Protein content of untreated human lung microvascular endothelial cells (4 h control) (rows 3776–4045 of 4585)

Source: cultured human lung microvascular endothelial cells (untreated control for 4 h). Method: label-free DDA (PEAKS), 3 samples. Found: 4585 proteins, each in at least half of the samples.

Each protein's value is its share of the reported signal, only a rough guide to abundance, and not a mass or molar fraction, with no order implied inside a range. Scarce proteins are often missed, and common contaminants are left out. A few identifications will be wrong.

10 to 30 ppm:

| gene name | protein name |
| --- | --- |
| AARS2 | Alanine--tRNA ligase, mitochondrial |
| ACOT8 | Acyl-coenzyme A thioesterase 8 |
| ADAM9 | Disintegrin and metalloproteinase domain-containing protein 9 |
| ADAMTS4 | A disintegrin and metalloproteinase with thrombospondin motifs 4 |
| ADGRL4 | Adhesion G protein-coupled receptor L4 |
| AHCYL1 | S-adenosylhomocysteine hydrolase-like protein 1 |
| AKR1C2 | Aldo-keto reductase family 1 member C2 |
| ALG11 | GDP-Man:Man(3)GlcNAc(2)-PP-Dol alpha-1,2-mannosyltransferase |
| ALG9 | Alpha-1,2-mannosyltransferase ALG9 |
| AMDHD2 | N-acetylglucosamine-6-phosphate deacetylase |
| ANAPC4 | Anaphase-promoting complex subunit 4 |
| ANGPT2 | Angiopoietin-2 |
| AP1S2 | AP-1 complex subunit sigma-2 |
| APOE | Apolipoprotein E |
| ARFGEF2 | Brefeldin A-inhibited guanine nucleotide-exchange protein 2 |
| ARL8A | ADP-ribosylation factor-like protein 8A |
| ARMC9 | LisH domain-containing protein ARMC9 |
| ARMCX2 | Armadillo repeat-containing X-linked protein 2 |
| ARRDC1 | Arrestin domain-containing protein 1 |
| ATG4A | Cysteine protease |
| ATP12A | Potassium-transporting ATPase alpha chain 2 |
| ATP6AP2 | Renin receptor |
| ATP6V0A2 | V-type proton ATPase 116 kDa subunit a 2 |
| BCLAF1 | Bcl-2-associated transcription factor 1 |
| BET1 | BET1 homolog |
| BMX | Cytoplasmic tyrosine-protein kinase BMX |
| BTAF1 | TATA-binding protein-associated factor 172 |
| BTD | Biotinidase |
| C19orf25 | UPF0449 protein C19orf25 |
| CAAP1 | Caspase activity and apoptosis inhibitor 1 |
| CAPN5 | Calpain-5 |
| CAPNS1 | Calcium-activated neutral proteinase small subunit |
| CASP4 | Caspase-4 |
| CASP7 | Caspase-7 |
| CAST | Calpastatin |
| CCDC186 | Coiled-coil domain-containing protein 186 |
| CCM2 | Cerebral cavernous malformations 2 protein |
| CCNK | Cyclin-K |
| CCZ1 | Vacuolar fusion protein CCZ1 homolog |
| CD274 | Programmed cell death 1 ligand 1 |
| CD58 | CD58 antigen, (Lymphocyte function-associated antigen 3), isoform CRA_c |
| CDC123 | Translation initiation factor eIF2 assembly protein |
| CDK12 | Cyclin-dependent kinase 12 |
| CHMP2B | Charged multivesicular body protein 2b |
| CLCN3 | Chloride channel protein |
| CNOT10 | CCR4-NOT transcription complex subunit 10 |
| COG8 | Conserved oligomeric Golgi complex subunit 8 |
| COMMD10 | COMM domain-containing protein 10 |
| COPS7B | COP9 signalosome complex subunit 7b |
| CREB1 | Cyclic AMP-responsive element-binding protein 1 |
| CRIP1 | Cysteine-rich protein 1 |
| CRLF3 | Cytokine receptor-like factor 3 |
| CWF19L1 | CWF19-like protein 1 |
| CXCR4 | C-X-C chemokine receptor type 4 |
| DCAKD | Dephospho-CoA kinase domain-containing protein |
| DCUN1D3 | DCN1-like protein 3 |
| DDX31 | RNA helicase |
| DDX41 | Probable ATP-dependent RNA helicase DDX41 |
| DDX56 | Probable ATP-dependent RNA helicase DDX56 |
| DENND4A | C-myc promoter-binding protein |
| DGLUCY | D-glutamate cyclase, mitochondrial |
| DHRS1 | Dehydrogenase/reductase SDR family member 1 |
| DHRS7 | Dehydrogenase/reductase SDR family member 7 |
| DHRS7B | Dehydrogenase/reductase SDR family member 7B |
| DIDO1 | Death-inducer obliterator 1 |
| DIP2A | Disco-interacting protein 2 homolog A |
| DIS3L2 | DIS3-like exonuclease 2 |
| EDEM3 | ER degradation-enhancing alpha-mannosidase-like protein 3 |
| EEF1A2 | Elongation factor 1-alpha 2 |
| EIF1 | Eukaryotic translation initiation factor 1 |
| EIF2D | Eukaryotic translation initiation factor 2D |
| EIF4G1 | Eukaryotic translation initiation factor 4 gamma 1 |
| ELOB | Elongin-B |
| ELOVL1 | Very long chain fatty acid elongase 1 |
| EMC10 | ER membrane protein complex subunit 10 |
| EMC4 | ER membrane protein complex subunit 4 |
| EPB41L2 | Band 4.1-like protein 2 |
| EPB41L3 | Band 4.1-like protein 3 |
| EPHB4 | Ephrin type-B receptor 4 |
| EPN2 | Epsin-2 |
| ERBIN | Erbin |
| F2R | Proteinase-activated receptor 1 |
| FLT4 | Vascular endothelial growth factor receptor 3 |
| FNTB | Protein farnesyltransferase subunit beta |
| FOXO1 | Forkhead box protein O1 |
| FTSJ1 | tRNA (cytidine(32)/guanosine(34)-2'-O)-methyltransferase |
| FXN | Frataxin, mitochondrial |
| GABARAPL2 | Gamma-aminobutyric acid receptor-associated protein-like 2 |
| GALNT7 | N-acetylgalactosaminyltransferase 7 |
| GCSH | Glycine cleavage system H protein, mitochondrial |
| GFM2 | Ribosome-releasing factor 2, mitochondrial |
| GLA | Alpha-galactosidase A |
| GLCE | D-glucuronyl C5-epimerase |
| GOSR1 | 28 kDa Golgi SNARE protein |
| GPAA1 | GPI-anchor transamidase component GPAA1 |
| GPN1 | GPN-loop GTPase 1 |
| GPR108 | Protein GPR108 |
| GSPT2 | Eukaryotic peptide chain release factor GTP-binding subunit ERF3B |
| GSTM4 | Glutathione S-transferase Mu 4 |
| GTF2E2 | Transcription initiation factor IIE subunit beta |
| GTF2F2 | General transcription factor IIF subunit 2 |
| GTF2H1 | General transcription factor IIH subunit 1 |
| GTPBP6 | Putative GTP-binding protein 6 |
| GYS1 | Glycogen [starch] synthase, muscle |
| HGH1 | Protein HGH1 homolog |
| HGSNAT | Heparan-alpha-glucosaminide N-acetyltransferase |
| HSPA1L | HSPA1L |
| IMMT | MICOS complex subunit MIC60 |
| IMUP | Immortalization up-regulated protein |
| INTS6 | Integrator complex subunit 6 |
| JAK1 | Tyrosine-protein kinase JAK1 |
| JMJD6 | Bifunctional arginine demethylase and lysyl-hydroxylase JMJD6 |
| KIF5C | Kinesin heavy chain isoform 5C |
| KIFAP3 | Kinesin-associated protein 3 |
| KNTC1 | Kinetochore-associated protein 1 |
| KRAS | GTPase KRas |
| KRR1 | KRR1 small subunit processome component homolog |
| KXD1 | KxDL motif-containing protein 1 |
| LRBA | Lipopolysaccharide-responsive and beige-like anchor protein |
| LRRC32 | Transforming growth factor beta activator LRRC32 |
| LTN1 | E3 ubiquitin-protein ligase listerin |
| LUC7L | Putative RNA-binding protein Luc7-like 1 |
| LY75 | Lymphocyte antigen 75 |
| LYPLAL1 | Lysophospholipase-like protein 1 |
| MACF1 | Microtubule-actin cross-linking factor 1, isoforms 1/2/3/5 |
| MAEA | E3 ubiquitin-protein transferase MAEA |
| MAP3K20 | Mitogen-activated protein kinase kinase kinase 20 |
| MARK2 | Non-specific serine/threonine protein kinase |
| MED23 | Mediator complex subunit 23 |
| METTL14 | N(6)-adenosine-methyltransferase non-catalytic subunit METTL14 |
| MID1 | E3 ubiquitin-protein ligase Midline-1 |
| MIER1 | Mesoderm induction early response protein 1 |
| MKRN2 | Probable E3 ubiquitin-protein ligase makorin-2 |
| MOSPD2 | Motile sperm domain-containing protein 2 |
| MRPL18 | Large ribosomal subunit protein uL18m |
| MRPL21 | Large ribosomal subunit protein bL21m |
| MRPL24 | Large ribosomal subunit protein uL24m |
| MRPL37 | Large ribosomal subunit protein mL37 |
| MRPL41 | Large ribosomal subunit protein mL41 |
| MRPL43 | 39S ribosomal protein L43, mitochondrial |
| MRPS2 | Small ribosomal subunit protein uS2m |
| MRPS21 | Small ribosomal subunit protein bS21m |
| MT-ATP8 | ATP synthase F(0) complex subunit 8 |
| MTARC2 | Mitochondrial amidoxime reducing component 2 |
| MYH13 | Myosin-13 |
| NADSYN1 | Glutamine-dependent NAD(+) synthetase |
| NAPG | Gamma-soluble NSF attachment protein |
| NCOA7 | Nuclear receptor coactivator 7 |
| NECAP2 | Adaptin ear-binding coat-associated protein 2 |
| NEDD1 | Protein NEDD1 |
| NELFE | Negative elongation factor E |
| NEU1 | Sialidase-1 |
| NFIC | Nuclear factor 1 |
| NIBAN1 | Protein Niban 1 |
| NID2 | Nidogen-2 |
| NISCH | Nischarin |
| NLRX1 | NLR family member X1 |
| NOB1 | RNA-binding protein NOB1 |
| NOL3 | Nucleolar protein 3 |
| NOL7 | U3 small nucleolar RNA-associated protein NOL7 |
| NPM3 | Nucleoplasmin-3 |
| PALS2 | Membrane protein, palmitoylated 6 (MAGUK p55 subfamily member 6), isoform CRA_a |
| PCYOX1L | Prenylcysteine oxidase 1-like |
| PDCL | Phosducin-like protein |
| PEAR1 | Platelet endothelial aggregation receptor 1 |
| PGAM4 | Probable phosphoglycerate mutase 4 |
| PHLDB2 | Pleckstrin homology-like domain family B member 2 |
| PJA2 | E3 ubiquitin-protein ligase Praja-2 |
| POLR2D | DNA-directed RNA polymerase II subunit RPB4 |
| PPIL3 | Peptidyl-prolyl cis-trans isomerase-like 3 |
| PPIP5K2 | Inositol hexakisphosphate and diphosphoinositol-pentakisphosphate kinase 2 |
| PRRC2A | Protein PRRC2A |
| PSMB9 | Proteasome subunit beta type-9 |
| PTGS2 | Prostaglandin G/H synthase 2 |
| PUM1 | Pumilio homolog 1 |
| PYCR3 | Pyrroline-5-carboxylate reductase 3 |
| QRICH1 | Transcriptional regulator QRICH1 |
| QTRT2 | Queuine tRNA-ribosyltransferase accessory subunit 2 |
| RAB29 | Ras-related protein Rab-7L1 |
| RABGGTB | Geranylgeranyl transferase type-2 subunit beta |
| RENBP | N-acylglucosamine 2-epimerase |
| RFC2 | Replication factor C subunit 2 |
| RGCC | Regulator of cell cycle RGCC |
| RGS19 | Regulator of G-protein signaling 19 |
| RIC8B | Chaperone Ric-8B |
| RIF1 | Telomere-associated protein RIF1 |
| RIOX1 | Ribosomal oxygenase 1 |
| RPIA | Ribose-5-phosphate isomerase |
| RPP38 | Ribonuclease P protein subunit p38 |
| RPS6KA1 | Ribosomal protein S6 kinase alpha-1 |
| RPS6KB1 | Ribosomal protein S6 kinase beta-1 |
| RPTOR | Regulatory-associated protein of mTOR |
| RRM2 | Ribonucleoside-diphosphate reductase subunit M2 |
| RSF1 | Remodeling and spacing factor 1 |
| SAAL1 | Protein SAAL1 |
| SAP30BP | SAP30-binding protein |
| SCAF8 | SR-related and CTD-associated factor 8 |
| SEL1L | Protein sel-1 homolog 1 |
| SEPTIN2 | Septin-2 |
| SGPL1 | Sphingosine-1-phosphate lyase 1 |
| SHROOM2 | Protein Shroom2 |
| SIRT5 | NAD-dependent protein deacylase sirtuin-5, mitochondrial |
| SLAIN2 | SLAIN motif-containing protein 2 |
| SLC27A3 | Solute carrier family 27 (Fatty acid transporter), member 3, isoform CRA_d |
| SLC30A9 | Proton-coupled zinc antiporter SLC30A9, mitochondrial |
| SLC35A4 | SLC35A4 upstream open reading frame protein |
| SLCO2A1 | Solute carrier organic anion transporter family member 2A1 |
| SLFN11 | Schlafen family member 11 |
| SMAP1 | Stromal membrane-associated protein 1 |
| SMARCA4 | Transcription activator BRG1 |
| SMG6 | Telomerase-binding protein EST1A |
| SMNDC1 | Survival of motor neuron-related-splicing factor 30 |
| SNX29 | Sorting nexin-29 |
| SPC24 | Kinetochore protein Spc24 |
| SPRYD4 | SPRY domain-containing protein 4 |
| SPTBN4 | Spectrin beta chain, non-erythrocytic 4 |
| SRSF12 | Serine/arginine-rich splicing factor 12 |
| STAG2 | Cohesin subunit SA-2 |
| STARD13 | StAR-related lipid transfer protein 13 |
| STAU1 | Double-stranded RNA-binding protein Staufen homolog 1 |
| STK4 | Serine/threonine-protein kinase 4 |
| STX16 | Syntaxin-16 |
| SYNE3 | Nesprin-3 |
| TAB1 | TGF-beta-activated kinase 1 and MAP3K7-binding protein 1 |
| TAF15 | TATA-binding protein-associated factor 2N |
| TAMALIN | Protein TAMALIN |
| TAMM41 | Phosphatidate cytidylyltransferase, mitochondrial |
| TAOK2 | Serine/threonine-protein kinase TAO2 |
| TARS2 | Threonine--tRNA ligase, mitochondrial |
| TBC1D8 | TBC1 domain family member 8 |
| TBCC | Tubulin-specific chaperone C |
| TCAF1 | TRPM8 channel-associated factor 1 |
| TIMM22 | Mitochondrial import inner membrane translocase subunit Tim22 |
| TMEM120A | Ion channel TACAN |
| TNFRSF10B | Tumor necrosis factor receptor superfamily member 10B |
| TNPO2 | Transportin-2 |
| TOM1L2 | TOM1-like protein 2 |
| TOR2A | Torsin-2A |
| TOR4A | Torsin-4A |
| TP53RK | EKC/KEOPS complex subunit TP53RK |
| TPRG1L | Tumor protein p63-regulated gene 1-like protein |
| TRAFD1 | TRAF-type zinc finger domain-containing protein 1 |
| TRAPPC12 | Trafficking protein particle complex subunit 12 |
| TRIAP1 | TP53-regulated inhibitor of apoptosis 1 |
| TRIM16 | Tripartite motif-containing protein 16 |
| TRIM3 | Tripartite motif-containing protein 3 |
| TRIM33 | E3 ubiquitin-protein ligase TRIM33 |
| TRIM5 | Tripartite motif-containing protein 5 |
| TRMT1L | tRNA (guanine(27)-N(2))-dimethyltransferase |
| TSPAN15 | Tetraspanin-15 |
| TSPAN3 | Tetraspanin-3 |
| TTC9C | Tetratricopeptide repeat protein 9C |
| UBA52 | 60S ribosomal protein L40 |
| UBASH3B | Ubiquitin-associated and SH3 domain-containing protein B |
| UBD | Ubiquitin D |
| UGGT2 | UDP-glucose:glycoprotein glucosyltransferase 2 |
| UTP3 | Something about silencing protein 10 |
| UTP4 | U3 small nucleolar RNA-associated protein 4 homolog |
| UXT | Protein UXT |
| VAMP5 | Vesicle-associated membrane protein 5 |
| WDR26 | WD repeat-containing protein 26 |
| WDR37 | WD repeat-containing protein 37 |
| WDR70 | WD repeat-containing protein 70 |
| WWTR1 | WW domain-containing transcription regulator protein 1 |
| XPC | DNA repair protein complementing XP-C cells |
| XPNPEP3 | Xaa-Pro aminopeptidase 3 |
| XRCC1 | DNA repair protein XRCC1 |
| YTHDF1 | YTH domain-containing family protein 1 |
| ZC3HAV1 | Zinc finger CCCH-type antiviral protein 1 |
| ZDHHC5 | Palmitoyltransferase ZDHHC5 |